# Hyccin (HYCC1), Homo sapiens

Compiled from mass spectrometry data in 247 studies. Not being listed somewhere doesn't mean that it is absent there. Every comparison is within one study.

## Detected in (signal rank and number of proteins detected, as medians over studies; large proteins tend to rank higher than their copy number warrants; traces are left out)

Merkel cell carcinoma xenograft tumor (Homo sapiens with Mus musculus) [#2000 of 11000 (1 study)]
iPSC-derived macrophages [#2000 of 7200 (2 studies, 1900 to 2100)]
COR-L24 cells [#2200 of 8500 (1 study)]
cultured adipocytes [#1900 of 6000 (1 study)]
mature monocyte-derived dendritic cells (Homo sapiens with human herpesvirus 1) [#1600 of 3800 (1 study)]
cardiac fibroblasts [#1700 of 3900 (1 study)]
NCI-H660 cells [#2600 of 9500 (1 study)]
platelets [#1600 of 3500 (3 studies, 1400 to 1700)]
blood platelets [#1800 of 3700 (2 studies, 1500 to 2000)]
iPSC-derived retinal pigment epithelium [#2600 of 7600 (1 study)]
cholangiocytes [#2700 of 7500 (1 study)]
placental villi (Homo sapiens with Zika virus) [#1800 of 3200 (1 study)]
cancer-associated fibroblasts [#2700 of 6700 (2 studies, 1800 to 3500)]
dermal fibroblasts [#2500 of 5800 (6 studies, 1700 to 4000)]
skeletal muscle myotubes [#1900 of 3300 (1 study)]
placental villi [#1900 of 3200 (1 study)]
MM.1S cells [#2800 of 6900 (4 studies, 2700 to 3200)]
pheochromocytoma cells [#2000 of 3600 (1 study)]
JJN-3 cells [#3100 of 8400 (1 study)]
synovial fibroblasts [#2700 of 6000 (1 study)]
SCaBER cells [#2600 of 5400 (1 study)]
bone marrow mesenchymal stromal cells [#2400 of 4800 (2 studies, 2100 to 2700)]
occipital artery [#2300 of 4200 (1 study)]
retinal pigment epithelium [#3000 of 7100 (1 study)]
temporal artery [#2400 of 4200 (1 study)]
left ventricle [#3100 of 6700 (2 studies)]
heart left ventricle [#2800 of 5500 (1 study)]
MEG-01 cells [#3200 of 7300 (2 studies, 2400 to 4100)]
OPM-2 cells [#3400 of 8100 (1 study)]
HEK293T cells (Homo sapiens with Severe acute respiratory syndrome coronavirus 2) [#2800 of 5200 (1 study)]
dental pulp stem cells [#2500 of 4400 (1 study)]
Huh7 cells [#3900 of 10000 (2 studies, 3100 to 4700)]
HEK293 Flp-In cells [#3600 of 8400 (1 study)]
Hs 578T cells [#2900 of 5500 (1 study)]
umbilical vein endothelial cells [#3100 of 6500 (1 study)]
fibroblasts [#3400 of 7600 (1 study)]
glioblastoma cells [#3700 of 8700 (2 studies, 3200 to 4200)]
hTERT RPE-1 cells [#3500 of 7800 (2 studies, 3400 to 3700)]
mesenchymal stem cells [#3400 of 7200 (2 studies, 2700 to 4000)]
iPSC-derived cardiomyocytes [#3700 of 8500 (2 studies, 3000 to 4300)]
iPSC-derived microglia [#3300 of 6700 (2 studies, 2500 to 4000)]
organotypic epidermis [#3300 of 6700 (1 study)]
monocyte-derived mature dendritic cells (Homo sapiens with Human alphaherpesvirus 1) [#2500 of 3900 (1 study)]
ARPE-19 cells [#3700 of 8300 (1 study)]
HMC3 cells [#3600 of 8100 (2 studies, 3500 to 3700)]
subcutaneous adipose tissue [#2800 of 4800 (2 studies, 1800 to 3800)]
craniopharyngioma [#2900 of 5300 (1 study)]
NCI-H929 cells [#3800 of 8500 (1 study)]
astrocytes (Homo sapiens with Severe acute respiratory syndrome coronavirus 2) [#3100 of 5600 (1 study)]
astrocytes (Homo sapiens with Human immunodeficiency virus 1 with Severe acute respiratory syndrome coronavirus 2) [#3100 of 5600 (1 study)]
thoracic aorta [#3400 of 6800 (1 study)]
MRC-5 cells [#3200 of 5900 (1 study)]
exocrine pancreas [#3400 of 6700 (1 study)]
RC-K8 cells [#3700 of 7800 (1 study)]
pancreatic tumor [#3700 of 7600 (1 study)]
H460 cells [#3400 of 6500 (1 study)]
iPSC-derived endothelial cells [#3500 of 6700 (1 study)]
NCI-H1568 cells [#3600 of 7200 (1 study)]
MRC-5 cells (Homo sapiens with Simian adenovirus Y25 with Severe acute respiratory syndrome coronavirus 2) [#3300 of 5900 (1 study)]
KYSE-270 cells [#3900 of 8300 (1 study)]
placenta barrier model [#3600 of 7000 (1 study)]
astrocytes [#3300 of 5600 (1 study)]
AMO-1 cells [#3200 of 5300 (1 study)]
SU.86.86 cells [#3900 of 7900 (1 study)]
iPSC-derived dopaminergic neurons [#4100 of 8800 (1 study)]
cancer cell lines [#3600 of 6600 (1 study)]
dermal microvascular endothelial cells [#3600 of 6700 (2 studies, 3500 to 3800)]
DKFZ-BT66 cells [#3400 of 5700 (1 study)]
T cells [#3200 of 5100 (1 study)]
osteoblasts [#3800 of 7100 (1 study)]
induced neurons [#3900 of 7600 (3 studies, 3100 to 5600)]
glioma stem cells [#3800 of 7000 (1 study)]
hippocampal graft (Homo sapiens with Mus musculus) [#3900 of 7600 (1 study)]
soleus muscle [#3400 of 5800 (1 study)]
skeletal muscle [#3000 of 4400 (2 studies, 2800 to 3200)]
lung endothelial cells [#4200 of 8500 (1 study)]
bone marrow mesenchymal stem cells [#3800 of 7100 (1 study)]
A-498 cells [#3900 of 7400 (1 study)]
pancreatic islets [#3800 of 6900 (1 study)]
hepatic stellate cells [#3700 of 6400 (1 study)]
mesangial cells [#3800 of 6800 (1 study)]
MD55A3 cells [#4000 of 7700 (1 study)]
PC-3 cells [#4400 of 9000 (1 study)]
Kasumi-1 cells [#3600 of 5900 (1 study)]
SNU-387 cells [#3700 of 6300 (2 studies, 2800 to 4500)]
liver endothelial cells [#4300 of 8400 (1 study)]
induced pluripotent stem cells [#4200 of 7900 (11 studies, middle half 4000 to 4400)]
proximal tubular epithelial cells [#3700 of 6400 (1 study)]
blood outgrowth endothelial cells [#4300 of 8300 (1 study)]
HFF-1 cells [#4000 of 7200 (2 studies, 3500 to 4500)]
kidney endothelial cells [#4400 of 8500 (1 study)]
brain endothelial cells [#4400 of 8500 (1 study)]
melanoma cells [#4100 of 7400 (1 study)]
breast [#4100 of 7300 (1 study)]
cardiac endothelial cells [#4400 of 8400 (1 study)]
TIG-3 cells [#3900 of 6700 (1 study)]
NT2-D1 cells [#3300 of 4800 (1 study)]
aortic endothelial cells [#4500 of 8600 (1 study)]
LP-1 cells [#4300 of 8100 (1 study)]
cardiac organoids [#3900 of 6600 (1 study)]
endothelial colony forming cells [#4400 of 8300 (1 study)]
HepG2 cells [#4400 of 8400 (4 studies, 3200 to 5900)]
THP-1 macrophages (Homo sapiens with Vaccinia virus) [#4100 of 7200 (1 study)]
SW480 cells [#4600 of 8800 (2 studies, 4500 to 4700)]
myocardium [#3800 of 6000 (1 study)]
valve interstitial cells [#4200 of 7600 (1 study)]
HUVEC [#4500 of 8500 (3 studies, 3700 to 5900)]
MDA-MB-231 cells [#3800 of 6000 (4 studies, 2200 to 6200)]
HEK293 cells [#4300 of 7700 (10 studies, middle half 4100 to 4900)]
H441 cells [#4400 of 7600 (1 study)]
A549 cells [#4500 of 7900 (7 studies, 2300 to 5300)]
cultured breast cell line [#4200 of 6900 (1 study)]
neural stem cells [#4600 of 8400 (2 studies, 4200 to 5000)]
Flp-In 293 cells [#4400 of 7700 (1 study)]
HFFF-TERT fibroblasts (Homo sapiens with Vaccinia virus) [#4300 of 7200 (1 study)]
CD4+ T cells [#4400 of 7700 (2 studies, 3700 to 5200)]
monocyte-derived macrophages [#3800 of 5800 (1 study)]
Ramos cells [#4200 of 6600 (1 study)]
1321N1 cells [#5300 of 11000 (1 study)]
THP-1 cells [#4000 of 6100 (2 studies, 3900 to 4200)]
osteosarcoma cells [#4400 of 7100 (1 study)]
LNCaP cells [#4900 of 8800 (1 study)]
K562 cells [#4600 of 7700 (3 studies, 2700 to 4600)]
THP-1 macrophages [#4400 of 7100 (1 study)]
NCI-H2030 cells [#4100 of 6200 (1 study)]
HAP1 cells [#4500 of 7400 (6 studies, 3000 to 5000)]
synovial membrane [#4400 of 7000 (1 study)]
skin organoid epidermis [#4500 of 7100 (1 study)]
A549 cells (Homo sapiens with Influenza A virus) [#5000 of 8800 (2 studies, 4900 to 5100)]
LPS141 cells [#4400 of 6600 (1 study)]
cultured cancer cells [#4900 of 8300 (1 study)]
trophectoderm-like cells [#5000 of 8600 (1 study)]
kidney tubulointerstitium [#4400 of 6800 (1 study)]
GAMG cells [#4400 of 6600 (1 study)]
BJ-5ta cells [#4300 of 6400 (1 study)]
BT-549 cells [#4700 of 7500 (1 study)]
IMR-90 cells [#4700 of 7500 (1 study)]
foreskin fibroblasts [#5200 of 9000 (1 study)]
liver sinusoidal endothelial cells [#4500 of 6800 (1 study)]
embryonic stem cells [#4900 of 8100 (4 studies, 3700 to 5800)]
HEK293T cells [#4800 of 7600 (11 studies, middle half 4000 to 5000)]
hESC-derived organoids [#4700 of 7200 (1 study)]
cerebral organoids [#4900 of 7800 (1 study)]
PANC-1 cells [#5000 of 7800 (1 study)]
SW1990 cells [#4700 of 7000 (1 study)]
N/TERT-1 keratinocytes [#4700 of 6900 (1 study)]
MDA-MB-468 cells [#5900 of 11000 (1 study)]
T-REx-293 cells [#5400 of 8900 (1 study)]
HCT116 cells [#5300 of 8700 (3 studies, 4400 to 5900)]
U2OS cells [#4900 of 7400 (3 studies, 4100 to 6700)]
MV4-11 cells [#5100 of 8100 (2 studies, 4500 to 5700)]
D283 Med cells [#5600 of 9600 (1 study)]
lymphoma cell lines [#5500 of 9100 (1 study)]
1BR3-hTERT cells [#4900 of 7400 (1 study)]
SaOS-2 cells [#4800 of 7000 (1 study)]
MCF10A cells [#4900 of 7200 (3 studies, 3700 to 5300)]
SK-MEL-28 cells [#6000 of 11000 (1 study)]
giant cell tumor of bone cells [#4900 of 7000 (1 study)]
prefrontal cortex [#5400 of 8500 (1 study)]
lung [#5900 of 9800 (2 studies, 5800 to 6000)]
LS180 cells [#6300 of 11000 (1 study)]
iPSC-derived neural cells [#5500 of 8300 (1 study)]
lentoid bodies [#5700 of 8700 (1 study)]
HT-1080 cells [#5600 of 8500 (2 studies, 5300 to 6000)]
Flp-In T-REx 293 cells [#5700 of 8300 (1 study)]
embryoid bodies [#6200 of 9500 (1 study)]
kidney tubular epithelial cells [#6200 of 9200 (1 study)]

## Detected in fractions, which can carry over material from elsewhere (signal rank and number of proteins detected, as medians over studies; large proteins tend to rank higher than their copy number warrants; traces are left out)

LAPC-4 cells, extracellular vesicles [#1100 of 5600 (1 study)]
amniotic fluid, extracellular vesicles [#980 of 3400 (1 study)]
HEK293T cells, extracellular vesicles [#1200 of 4200 (1 study)]
foreskin fibroblasts, nucleus [#1300 of 4500 (1 study)]
retinal pigment epithelium, mitochondria-enriched fraction [#1200 of 4100 (1 study)]
NB-EBC1 cells, plasma membrane [#1400 of 5000 (1 study)]

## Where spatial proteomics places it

plasma membrane [fibroblasts, HEK293 cells, SGBS adipocytes, SGBS preadipocytes, THP-1 cells, iNeurons]

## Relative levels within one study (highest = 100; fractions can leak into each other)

thyroid cancer cells 100, biliary tract cancer cell lines 91, upper aerodigestive tract cancer cell lines 79, central nervous system cancer cell lines 76, down to bone cancer cell lines 29
HCC1954 cells 100, HCC1187 cells 93, BT-549 cells 87, HCC1937 cells 73, down to SK-BR-3 cells 25
MDA-MB-157 cells 100, CAL-51 cells 58, HCC1143 cells 54, BT-20 cells 42, down to MCF7 cells 17
BT-549 cells 100, MDA-MB-231 cells 90, MDA-MB-468 cells 81, HCC2157 cells 68, down to MDA-MB-453 cells 22
TALL-104 cells 100, COG-LL-355h cells 85, 380 cells 80, KOPN-8 cells 76, down to KARPAS-45 cells 21
COR-L24 cells 100, SU.86.86 cells 32, KYSE-270 cells 31
fractions of HEK293T cells: REEP5-positive ER membrane vesicles 100, whole 40, microsomes 31

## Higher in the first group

osteogenic induction for 14 days vs growth medium (day 0), mock control cells [human ASC/TERT1 adipose-derived mesenchymal stem cells carrying an empty vector]: 1.7x (n=3)
osteogenic induction for 14 days vs growth medium (day 0), control shRNA cells [human ASC/TERT1 adipose-derived mesenchymal stem cells carrying a control shRNA vector]: 1.8x (n=3)
embryoid body differentiation vs undifferentiated stem cells [embryoid bodies differentiated from human HS980 embryonic stem cells vs human HS980 embryonic stem cells]: 1.4x (n=3)
TSPAN2 overexpression vs CD63 overexpression [extracellular vesicles from human HEK-293T cells]: 2.3x (n=3)
MG132 (from 2 h after infection) vs no MG132, in vaccinia virus infection at 12 h [human HFFF-TERT fibroblasts]: 1.3x (n=3)
day 11 of differentiation vs day 0 iPSCs [human Ff-I01 iPSCs differentiated into hepatocyte-like cells in 2D culture]: 1.4x (n=3)
day 13 of differentiation vs day 0 iPSCs [human Ff-I01 iPSCs differentiated into hepatocyte-like cells in 2D culture]: 1.7x (n=3)
day 17 of differentiation vs day 0 iPSCs [human Ff-I01 iPSCs differentiated into hepatocyte-like cells in 2D culture]: 2.4x (n=2)
day 21 of differentiation vs day 0 iPSCs [human Ff-I01 iPSCs differentiated into hepatocyte-like cells in 2D culture]: 1.8x (n=3)
imatinib-resistant ImR vs parental K562, both drug-free [human K562 chronic myeloid leukemia cells and their imatinib-resistant derivative ImR]: 1.3x (n=4)
co-culture with neural progenitor cells vs spheroids alone [human MCF-7 breast cancer cells FACS-sorted from 3D spheroids]: 2x (n=4)
3 nM carfilzomib (16 h) vs DMSO [human OPM2 multiple myeloma cells]: 1.5x (n=3)
500 nM brequinar (7 days) vs DMSO [human PaTu-8902 pancreatic cancer cells]: 1.5x (n=3)
5 uM brequinar (7 days) vs DMSO [human PaTu-8902 pancreatic cancer cells]: 1.6x (n=3)
5 uM brequinar (24 h) vs DMSO [human PaTu-8988T pancreatic cancer cells]: 1.4x (n=3)
day 8 vs day 0 of neuronal induction, 2D culture [human ReNcell neural stem cells differentiated into neurons]: 1.4x (n=2)
day 18 vs day 0 of neuronal induction, 2D culture [human ReNcell neural stem cells differentiated into neurons]: 1.7x (n=2)
day 8 vs day 0 of neuronal induction, 3D culture [human ReNcell neural stem cells differentiated into neurons]: 1.4x (n=2)
day 18 vs day 0 of neuronal induction, 3D culture [human ReNcell neural stem cells differentiated into neurons]: 1.4x (n=2)
MVA infection (12 h) vs mock-infected (12 h) [PMA-differentiated human THP-1 macrophages]: 1.4x (n=2)
MVA infection with cytosine arabinoside (12 h) vs mock-infected (12 h) [PMA-differentiated human THP-1 macrophages]: 1.3x (n=2)
H2O2 (60 min) vs untreated [chromatin fraction of human U2OS cells]: 1.8x (n=4)

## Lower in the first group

EBV infection (2 days) vs uninfected [primary B cells isolated from human peripheral blood and cultured]: 1.6x (n=3)
EBV infection (4 days) vs uninfected [primary B cells isolated from human peripheral blood and cultured]: 1.6x (n=3)
EBV infection (7 days) vs uninfected [primary B cells isolated from human peripheral blood and cultured]: 1.7x (n=3)
triple-negative breast tumor vs matched adjacent non-tumor tissue [surgically resected breast tissue from patients with triple-negative breast cancer]: 1.8x (n=9)
embryoid bodies vs iPSCs [embryoid bodies differentiated from human hi12 iPSCs vs human hi12 induced pluripotent stem cells]: 1.3x (n=3)
ATPAF1, ATPAF2 and FMC1 triple knockout vs wild type [mitoplasts from human HEK293 cells]: 1.6x (n=2)
TSPAN3 overexpression vs CD63 overexpression [extracellular vesicles from human HEK-293T cells]: 1.8x (n=3)
MG132 vs DMSO in cysteine-free medium [human HEK293T cells]: 1.6x (n=4)
DMAG-17 (3 days) vs untreated [proliferative early-passage human IMR90 lung fibroblasts]: 2.4x (n=3)
day 1 vs day 0 of neuronal differentiation [H9 human embryonic stem cells differentiating into induced neurons by NGN2 induction]: 1.4x (n=2)
day 6 vs day 0 of neuronal differentiation [H9 human embryonic stem cells differentiating into induced neurons by NGN2 induction]: 1.5x (n=2)
day 8 vs day 0 of neuronal differentiation [H9 human embryonic stem cells differentiating into induced neurons by NGN2 induction]: 1.6x (n=2)
day 10 vs day 0 of neuronal differentiation [H9 human embryonic stem cells differentiating into induced neurons by NGN2 induction]: 1.8x (n=2)
day 12 vs day 0 of neuronal differentiation [H9 human embryonic stem cells differentiating into induced neurons by NGN2 induction]: 2x (n=2)
iPSC 201B7 vs parental dermal fibroblasts [human induced pluripotent stem cells 201B7 vs human dermal fibroblasts HDF1388 in culture]: 2.4x (n=3)
day 10 of neuronal differentiation vs undifferentiated iPSCs [human KOLF2.1J iPSCs differentiated into neurons in culture]: 1.8x (n=5)
day 14 of neuronal differentiation vs undifferentiated iPSCs [human KOLF2.1J iPSCs differentiated into neurons in culture]: 2.2x (n=5)
day 21 of neuronal differentiation vs undifferentiated iPSCs [human KOLF2.1J iPSCs differentiated into neurons in culture]: 2.5x (n=5)
day 28 of neuronal differentiation vs undifferentiated iPSCs [human KOLF2.1J iPSCs differentiated into neurons in culture]: 2.6x (n=5)
chronic BRAF-inhibitor resistant vs parental, both DMSO-treated [human K029A melanoma cells]: 1.9x (n=3)
long-term estrogen-deprived (LTED) vs parental, both serum-starved and unstimulated [human MCF7 breast cancer cells]: quantified only in parental 0 min (n=3)
100 nM crenolanib vs DMSO control [extracellular vesicles secreted by human MOLM-14 acute myeloid leukemia cells]: 1.6x (n=3)
10 nM crenolanib plus 50 nM HPI-1 vs DMSO control [extracellular vesicles secreted by human MOLM-14 acute myeloid leukemia cells]: 1.5x (n=3)
48 h after enzymatic dissociation vs undissociated monolayer [human induced pluripotent stem cell-derived retinal pigment epithelium monolayers]: 1.5x (n=3)
enlarged cells vs contact-inhibited cells, both in palbociclib for 6 days [human RPE1 cells arrested in G1 with palbociclib]: 1.4x (n=3)
hypoxia vs normoxia, both at pH 6.4 [human SW1222 colorectal cancer cells]: 2.1x (n=3)
acidic pH 6.4 vs pH 7.4, both in hypoxia [human SW1222 colorectal cancer cells]: 2.2x (n=3)
SW620 vs SW480 cells [human SW620 colorectal adenocarcinoma cells vs human SW480 colorectal adenocarcinoma cells]: 1.9x (n=3)
reconditioning with whole blood vs decellularized [tissue-engineered human veins]: 1.3x (n=15)

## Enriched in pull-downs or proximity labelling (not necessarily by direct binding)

biotin vs no biotin in MyrPalm-BirA* cells [streptavidin pull-downs from human cells expressing MyrPalm-BirA*]: quantified only in MyrPalm plus biotin (n=4)
LYN-miniTurbo pull-down vs GFP-miniTurbo, both DMSO [streptavidin pull-downs of miniTurbo proximity labelling in human Flp-In T-REx 293 cells]: 4x (n=3)

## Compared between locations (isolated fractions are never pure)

primary adipocytes vs stromal vascular fraction [Homo sapiens]: 1.8x lower (n=7)
P1 subpopulation vs unfractionated bulk sEVs [Homo sapiens cardiac progenitor cells extracellular vesicles]: 2.1x higher (n=4)
membrane/organelle fraction vs cytosol, resting cells [Homo sapiens CD4+ T cells]: 2.3x higher (n=3)
nuclear vs cytoplasmic fraction, mock-infected [Homo sapiens foreskin fibroblasts]: 9.4x higher (n=3)
hepatic stellate cells vs hepatocytes [Homo sapiens]: quantified only in Stellate cells (n=3)
30,000 g pellet vs 10,000 g pellet [extracellular vesicles from conditioned medium of human Jurkat cells]: 2.6x higher (n=3)
100,000 g pellet vs 10,000 g pellet [extracellular vesicles from conditioned medium of human Jurkat cells]: 2.6x higher (n=3)
extracellular vesicles vs whole cell lysate [Homo sapiens trophectoderm stem cells]: 2.5x higher (n=6)

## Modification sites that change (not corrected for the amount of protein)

S321 phosphorylation (Q9BYI3): 10% serum (10 min) vs untreated [human BT-474 cells]: 2.2x lower (n=4)
S321 phosphorylation (Q9BYI3): 10% serum (10 min) vs untreated [human HaCaT cells]: 1.7x higher (n=4)
S321 phosphorylation (Q9BYI3): 10% serum (10 min) vs untreated [human MIA PaCa-2 cells]: 1.7x higher (n=4)
S321 phosphorylation (Q9BYI3): DYRK1B-SFB overexpression (doxycycline, 36 h) vs DYRK1B control line [human RPE1 epithelial cells]: 2x higher (n=2)
S415 phosphorylation (Q9BYI3): CRP-XL (10 µg/ml, 5 min) vs resting [washed blood platelets from healthy adult volunteers]: 1.8x higher (n=5)
S415 phosphorylation (Q9BYI3): 10% serum (10 min) vs untreated [human BT-474 cells]: 1.5x lower (n=4)
S415 phosphorylation (Q9BYI3): cisplatin for 24 h vs untreated, V5-CT45 cells [human OVCAR5 ovarian cancer cells]: quantified only in CT45 untreated (n=4)
S433 phosphorylation (Q9BYI3): 30 min anti-IgM stimulation vs unstimulated, both with DMSO solvent [human BL-2 Burkitt lymphoma cells]: 1.4x lower (n=2)
S433 phosphorylation (Q9BYI3): 10% serum (10 min) vs untreated [human HaCaT cells]: 2.4x higher (n=4)
S433 phosphorylation (Q9BYI3): Salmonella infection for 2 h vs 30 min [human HCT116 cells]: 1.8x lower (n=3)
S433 phosphorylation (Q9BYI3): SCF (8 min) vs untreated [human skin-derived mast cells cultured from skin]: 2.3x lower (n=3)
S433 phosphorylation (Q9BYI3): SCF (30 min) vs untreated [human skin-derived mast cells cultured from skin]: 3.1x lower (n=3)
S433 phosphorylation (Q9BYI3): SCF (8 min) vs untreated [human skin-derived mast cells cultured from foreskin tissue]: 2.3x lower (n=3)
S433 phosphorylation (Q9BYI3): SCF (30 min) vs untreated [human skin-derived mast cells cultured from foreskin tissue]: 3.1x lower (n=3)
S453 phosphorylation (Q9BYI3): 10% serum (10 min) vs untreated [human BT-474 cells]: 2.2x lower (n=4)
S453 phosphorylation (Q9BYI3): 10% serum (10 min) vs untreated [human cardiac myocytes (HCM) in culture]: 2.2x lower (n=4)
S453 phosphorylation (Q9BYI3): 10% serum (10 min) vs untreated [human DLD-1 cells]: 2.8x lower (n=4)
S453 phosphorylation (Q9BYI3): MRTX1257 (24 h) vs DMSO [human MIA PaCa-2 pancreatic cancer cells]: 1.4x higher (n=4)
S453 phosphorylation (Q9BYI3): 10% serum (10 min) vs untreated [human ML-1 cells]: 2x lower (n=4)
Y493 tyrosine phosphorylation (Q9BYI3): 3-IB-PP1 (120 min) vs DMSO [human TMD8 B-cell lymphoma cells expressing analog-sensitive CSK-T266G]: 1.8x lower (n=2)